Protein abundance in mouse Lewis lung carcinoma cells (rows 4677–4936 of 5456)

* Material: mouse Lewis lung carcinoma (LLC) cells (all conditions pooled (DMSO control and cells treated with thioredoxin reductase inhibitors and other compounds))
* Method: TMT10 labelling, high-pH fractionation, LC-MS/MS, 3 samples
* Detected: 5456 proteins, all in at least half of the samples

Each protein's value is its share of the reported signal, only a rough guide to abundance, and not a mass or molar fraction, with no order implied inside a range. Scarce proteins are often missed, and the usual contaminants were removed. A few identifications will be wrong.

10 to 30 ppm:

| gene name | protein name |
| --- | --- |
| Abhd10 | Palmitoyl-protein thioesterase ABHD10, mitochondrial |
| Abhd16a | Phosphatidylserine lipase ABHD16A |
| Abhd17b | Alpha/beta hydrolase domain-containing protein 17B |
| Abl1 | Tyrosine-protein kinase ABL1 |
| Acad10 | Acyl-CoA dehydrogenase family member 10 |
| Afg1l | AFG1-like ATPase |
| Ahdc1 | Transcription factor Gibbin |
| Ajuba | LIM domain-containing protein ajuba |
| Akap10 | A-kinase anchor protein 10, mitochondrial |
| Alg1 | Chitobiosyldiphosphodolichol beta-mannosyltransferase |
| Angptl2 | Angiopoietin-related protein 2 |
| Ap3s1 | AP-3 complex subunit sigma-1 |
| Arf2 | ADP-ribosylation factor 2 |
| Arfip2 | Arfaptin-2 |
| Atg12 | Ubiquitin-like protein ATG12 |
| Atl1 | Atlastin-1 |
| Atp2b3 | Calcium-transporting ATPase |
| Atp6ap1 | V-type proton ATPase subunit S1 |
| Atp9b | Probable phospholipid-transporting ATPase IIB |
| Aurka | Aurora kinase A |
| Aven | Cell death regulator Aven |
| B4gat1 | Beta-1,4-glucuronyltransferase 1 |
| Baz2a | Bromodomain adjacent to zinc finger domain protein 2A |
| Bcr | Breakpoint cluster region protein |
| Bend3 | BEN domain-containing protein 3 |
| Bet1 | BET1 homolog |
| Bid | BH3-interacting domain death agonist |
| Bloc1s1 | Biogenesis of lysosome-related organelles complex 1 subunit 1 |
| Bola1 | BolA-like protein 1 |
| Bola3 | BolA-like protein 3 |
| Borcs5 | BLOC-1-related complex subunit 5 |
| Brk1 | Protein BRICK1 |
| Bub1 | Mitotic checkpoint serine/threonine-protein kinase BUB1 |
| Cactin | Splicing factor Cactin |
| Cadm1 | Cell adhesion molecule 1 |
| Casp2 | Caspase-2 |
| Ccdc117 | Coiled-coil domain-containing protein 117 |
| Ccdc90b | Coiled-coil domain-containing protein 90B, mitochondrial |
| Ccna2 | Cyclin-A2 |
| Ccnb1 | G2/mitotic-specific cyclin-B1 |
| Ccnd2 | G1/S-specific cyclin-D2 |
| Cdc37l1 | Hsp90 co-chaperone Cdc37-like 1 |
| Cep170b | Centrosomal protein of 170 kDa protein B |
| Cep43 | Centrosomal protein 43 |
| Clcn5 | H(+)/Cl(-) exchange transporter 5 |
| Cldnd1 | Claudin domain-containing protein 1 |
| Clk3 | Dual specificity protein kinase CLK3 |
| Cnnm4 | Metal transporter CNNM4 |
| Cox15 | Heme A synthase COX15 |
| Cox7a2l | Cytochrome c oxidase subunit 7A2-like, mitochondrial |
| Cript | Cysteine-rich PDZ-binding protein |
| Csnk1e | Casein kinase I isoform epsilon |
| Ctif | CBP80/20-dependent translation initiation factor |
| Ctsf | Cathepsin F |
| Dalrd3 | DALR anticodon-binding domain-containing protein 3 |
| Dcaf5 | DDB1- and CUL4-associated factor 5 |
| Derpc | Decreased expression in renal and prostate cancer protein |
| Dhcr24 | Delta(24)-sterol reductase |
| Dip2c | Dip2c protein |
| Dmxl1 | DmX-like protein 1 |
| Dnajc15 | DnaJ homolog subfamily C member 15 |
| Dnajc17 | DnaJ homolog subfamily C member 17 |
| Dpcd | Protein DPCD |
| Dpm3 | Dolichol-phosphate mannosyltransferase subunit 3 |
| Dvl3 | Segment polarity protein dishevelled homolog DVL-3 |
| Eef1akmt1 | EEF1A lysine methyltransferase 1 |
| Ehbp1l1 | EH domain-binding protein 1-like protein 1 |
| Elf2 | ETS-related transcription factor Elf-2 |
| Emsy | BRCA2-interacting transcriptional repressor EMSY |
| Epm2aip1 | EPM2A-interacting protein 1 |
| Erg28 | Ergosterol biosynthetic protein 28 homolog |
| Ern1 | Serine/threonine-protein kinase/endoribonuclease IRE1 |
| Exog | Nuclease EXOG, mitochondrial |
| Fam120c | Constitutive coactivator of PPAR-gamma-like protein 2 |
| Fam234b | Protein FAM234B |
| Fblim1 | Filamin-binding LIM protein 1 |
| Fer | Tyrosine-protein kinase Fer |
| Fez2 | Fasciculation and elongation protein zeta-2 |
| Fgfr1 | Fibroblast growth factor receptor 1 |
| Fkbp11 | Peptidyl-prolyl cis-trans isomerase FKBP11 |
| Flvcr1 | Choline/ethanolamine transporter FLVCR1 |
| Fsaf1 | 40S small subunit processome assembly factor 1 |
| Gabarapl2 | Gamma-aminobutyric acid receptor-associated protein-like 2 |
| Gle1 | mRNA export factor GLE1 |
| Gm29394 | Uncharacterized protein C8orf76 homolog |
| Gmeb2 | Glucocorticoid modulatory element-binding protein 2 |
| Gorab | RAB6-interacting golgin |
| Gpat4 | Glycerol-3-phosphate acyltransferase 4 |
| Gpatch1 | G patch domain-containing protein 1 |
| Gpatch11 | G patch domain-containing protein 11 |
| Gpatch2 | G patch domain-containing protein 2 |
| Gtf2h2 | General transcription factor IIH subunit 2 |
| Haus8 | HAUS augmin-like complex subunit 8 |
| Hdac3 | Histone deacetylase 3 |
| Helz2 | 3'-5' exoribonuclease HELZ2 |
| Hoxb9/Hoxb7/Hoxc5/… | Homeobox protein Hox-B9 |
| Hsd17b7 | 3-keto-steroid reductase/17-beta-hydroxysteroid dehydrogenase 7 |
| Hycc2 | Hyccin 2 |
| Igf2 | Insulin-like growth factor 2 |
| Ipo13 | Importin-13 |
| Iqcb1 | IQ calmodulin-binding motif-containing protein 1 |
| Iqgap3 | IQ motif containing GTPase activating protein 3 |
| Iqsec1 | IQ motif and SEC7 domain-containing protein 1 |
| Irak4 | Interleukin-1 receptor-associated kinase 4 |
| Irgq | Immunity-related GTPase family Q protein |
| Isca2 | Iron-sulfur cluster assembly 2 homolog, mitochondrial |
| Itprid2 | Protein ITPRID2 |
| Katna1 | Katanin p60 ATPase-containing subunit A1 |
| Katnb1 | Katanin p80 WD40 repeat-containing subunit B1 |
| Kidins220 | Kinase D-interacting substrate of 220 kDa |
| Kmt2a | Histone-lysine N-methyltransferase 2A |
| Ldb1 | LIM domain-binding protein 1 |
| Ldlrap1 | Low density lipoprotein receptor adapter protein 1 |
| Lrch4 | Leucine-rich repeat and calponin homology domain-containing protein 4 |
| Lrrc8d | Volume-regulated anion channel subunit LRRC8D |
| Lsm3 | U6 snRNA-associated Sm-like protein LSm3 |
| Lyrm7 | Complex III assembly factor LYRM7 |
| Malt1 | Mucosa-associated lymphoid tissue lymphoma translocation protein 1 homolog |
| Map2k6 | Dual specificity mitogen-activated protein kinase kinase 6 |
| Mbnl3 | Muscleblind-like protein 3 |
| Mcub | Calcium uniporter regulatory subunit MCUb, mitochondrial |
| Med10 | Mediator of RNA polymerase II transcription subunit 10 |
| Med30 | Mediator of RNA polymerase II transcription subunit 30 |
| Mef2d | Myocyte-specific enhancer factor 2D |
| Men1 | Menin |
| Mettl2 | tRNA N(3)-cytidine methyltransferase METTL2 |
| Mettl6 | tRNA N(3)-cytidine methyltransferase METTL6 |
| Mfn1 | Mitofusin-1 |
| Mgst3 | Glutathione S-transferase 3, mitochondrial |
| Mib1 | E3 ubiquitin-protein ligase MIB1 |
| Mief1 | Mitochondrial dynamics protein MID51 |
| Mlst8 | Target of rapamycin complex subunit LST8 |
| Mpdu1 | Mannose-P-dolichol utilization defect 1 protein |
| Mpg | DNA-3-methyladenine glycosylase |
| Mrps18c | Small ribosomal subunit protein bS18m |
| Mrtfa | Myocardin-related transcription factor A |
| Mrtfb | Myocardin-related transcription factor B |
| Msmo1 | Methylsterol monooxygenase 1 |
| Mtatp8 | ATP synthase F(0) complex subunit 8 |
| Mtif3 | Translation initiation factor IF-3, mitochondrial |
| Mtmr6 | Phosphatidylinositol-3,5-bisphosphate 3-phosphatase MTMR6 |
| Naa11 | N-alpha-acetyltransferase 11 |
| Naa30 | N-alpha-acetyltransferase 30 |
| Neurl4 | Neuralized-like protein 4 |
| Nfat5 | Nuclear factor of activated T-cells 5 |
| Nfix | Nuclear factor 1 X-type |
| Nfxl1 | Nuclear transcription factor, X-box binding-like 1 |
| Nhlrc3 | NHL repeat-containing protein 3 |
| Nkiras2 | NF-kappa-B inhibitor-interacting Ras-like protein 2 |
| Nlrc5 | Protein NLRC5 |
| Nop53 | Ribosome biogenesis protein NOP53 |
| Nsl1 | Kinetochore-associated protein NSL1 homolog |
| Nucb2 | Nucleobindin-2 |
| Ogg1 | N-glycosylase/DNA lyase |
| Osbpl1a | Oxysterol-binding protein-related protein 1 |
| Pald1 | Paladin |
| Palld | Palladin |
| Papss2 | Bifunctional 3'-phosphoadenosine 5'-phosphosulfate synthase 2 |
| Pde4a | 3',5'-cyclic-AMP phosphodiesterase 4A |
| Phf23 | PHD finger protein 23 |
| Pi4kb | Phosphatidylinositol 4-kinase beta |
| Pias4 | E3 SUMO-protein ligase PIAS4 |
| Pip5k1a | Phosphatidylinositol 4-phosphate 5-kinase type-1 alpha |
| Plekhf1 | Pleckstrin homology domain-containing family F member 1 |
| Plscr3 | Phospholipid scramblase 3 |
| Pmf1 | Polyamine-modulated factor 1 |
| Pms1 | PMS1 homolog 1, mismatch repair system component |
| Pms2 | Mismatch repair endonuclease PMS2 |
| Pnkd | Paroxysmal nonkinesiogenic dyskinesia |
| Poc1a | POC1 centriolar protein homolog A |
| Polr2k | DNA-directed RNA polymerases I, II, and III subunit RPABC4 |
| Pou2f1 | POU domain, class 2, transcription factor 1 |
| Ppp1r9a | Neurabin-1 |
| Prkci | Protein kinase C iota type |
| Prpf40b | Pre-mRNA-processing factor 40 homolog B |
| Prps1l1 | ribose-phosphate diphosphokinase |
| Ptdss2 | Phosphatidylserine synthase 2 |
| Ptpmt1 | Phosphatidylglycerophosphatase and protein-tyrosine phosphatase 1 |
| Q5XFZ0 | UPF0711 protein C18orf21 homolog |
| Rab11fip5 | Rab11 family-interacting protein 5 |
| Rab2b | Ras-related protein Rab-2B |
| Rabep2 | Rab GTPase-binding effector protein 2 |
| Rad17 | Cell cycle checkpoint protein RAD17 |
| Rad9a | Cell cycle checkpoint control protein RAD9A |
| Rap2a | Ras-related protein Rap-2a |
| Rbm33 | RNA-binding protein 33 |
| Rbmx2 | RNA-binding motif protein, X-linked 2 |
| Rhob | Rho-related GTP-binding protein RhoB |
| Ric8b | Chaperone Ric-8B |
| Ripk2 | Receptor-interacting serine/threonine-protein kinase 2 |
| Rora | Nuclear receptor ROR-alpha |
| Rpusd4 | Pseudouridylate synthase RPUSD4, mitochondrial |
| Rsbn1 | Lysine-specific demethylase 9 |
| Sat2 | Thialysine N-epsilon-acetyltransferase |
| Sav1 | Protein salvador homolog 1 |
| Scamp1 | Secretory carrier-associated membrane protein 1 |
| Sdc4 | Syndecan-4 |
| Sdcbp | Syntenin-1 |
| Sdf2 | Stromal cell-derived factor 2 |
| Sephs2 | Selenide, water dikinase 2 |
| Septin3 | Neuronal-specific septin-3 |
| Sestd1 | SEC14 domain and spectrin repeat-containing protein 1 |
| Setdb1 | Histone-lysine N-methyltransferase SETDB1 |
| Sgo2a | Shugoshin 2A |
| Slc16a3 | Monocarboxylate transporter 4 |
| Slc19a2 | Thiamine transporter 1 |
| Slc25a25/Slc25a23 | Mitochondrial adenyl nucleotide antiporter SLC25A25 |
| Slc25a32 | Solute carrier family 25 member 32 |
| Slc25a36 | Solute carrier family 25 member 36 |
| Slc30a7 | Zinc transporter 7 |
| Smyd2 | N-lysine methyltransferase SMYD2 |
| Snip1 | Smad nuclear-interacting protein 1 |
| Snx18 | Sorting nexin-18 |
| Snx30 | Sorting nexin-30 |
| Sox9 | Transcription factor SOX-9 |
| Sp3 | Transcription factor Sp3 |
| Sqle | Squalene monooxygenase |
| Ssbp3 | Single-stranded DNA-binding protein 3 |
| Steap3 | Metalloreductase STEAP3 |
| Stxbp5 | Syntaxin-binding protein 5 |
| Taf2 | Transcription initiation factor TFIID subunit 2 |
| Taf5l | TAF5-like RNA polymerase II p300/CBP-associated factor-associated factor 65 kDa subunit 5L |
| Tango6 | Transport and Golgi organization protein 6 homolog |
| Telo2 | Telomere length regulation protein TEL2 homolog |
| Tfap4 | Activator protein 4 |
| Tfb1m | Dimethyladenosine transferase 1, mitochondrial |
| Tgfbr3 | Transforming growth factor beta receptor type 3 |
| Thap11 | THAP domain-containing protein 11 |
| Thap12 | 52 kDa repressor of the inhibitor of the protein kinase |
| Tmem245 | Transmembrane protein 245 |
| Tmem256 | Transmembrane protein 256 |
| Tom1 | Target of Myb1 membrane trafficking protein |
| Tpcn1 | Two pore calcium channel protein 1 |
| Trappc1 | Trafficking protein particle complex subunit 1 |
| Trpm7 | Transient receptor potential cation channel subfamily M member 7 |
| Ttpal | Alpha-tocopherol transfer protein-like |
| Ube2s | Ubiquitin-conjugating enzyme E2 S |
| Ubl7 | Ubiquitin-like protein 7 |
| Ubtd2 | Ubiquitin domain-containing protein 2 |
| Uqcc4 | Ubiquinol-cytochrome c reductase complex assembly factor 4 |
| Usp28 | Ubiquitin carboxyl-terminal hydrolase 28 |
| Usp40 | Ubiquitin carboxyl-terminal hydrolase 40 |
| Vamp4 | Vesicle-associated membrane protein 4 |
| Vps41 | Vacuolar protein sorting-associated protein 41 homolog |
| Vps51 | Vacuolar protein sorting-associated protein 51 homolog |
| Wdr19 | WD repeat-containing protein 19 |
| Wwtr1 | WW domain-containing transcription regulator protein 1 |
| Xrcc4 | DNA repair protein XRCC4 |
| Xylb | Xylulose kinase |
| Yju2 | Splicing factor YJU2 |
| Ypel5 | Protein yippee-like 5 |
| Ythdc2 | 3'-5' RNA helicase YTHDC2 |
| Zc3h7a | Zinc finger CCCH type containing 7 A |
| Zcchc24 | Zinc finger CCHC domain-containing protein 24 |
| Zdhhc5 | Palmitoyltransferase ZDHHC5 |
| Zfand6 | AN1-type zinc finger protein 6 |
| Zfpl1 | Zinc finger protein-like 1 |
| Zmiz1 | Zinc finger MIZ domain-containing protein 1 |
| Znf318 | Zinc finger protein 318 |
| Znhit2 | Zinc finger HIT domain-containing protein 2 |